# PE O-18:1_24:4

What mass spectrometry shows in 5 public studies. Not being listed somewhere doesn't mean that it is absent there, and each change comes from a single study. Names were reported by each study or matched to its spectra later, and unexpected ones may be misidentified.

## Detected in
  MIA PaCa-2 cells (Homo sapiens) [1 study]
  PANC-1 cells (Homo sapiens) [1 study]
  testis (Mus musculus) [1 study]
  retina (Mus musculus) [1 study]
  liver (Mus musculus) [1 study]
  inguinal adipose tissue (Mus musculus) [1 study]
  perigonadal adipose tissue (Mus musculus) [1 study]

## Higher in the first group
  Fads2 knockout vs wild type [testis of 8-10 week old male C57BL/6J mice]: 2.2-fold (n=3)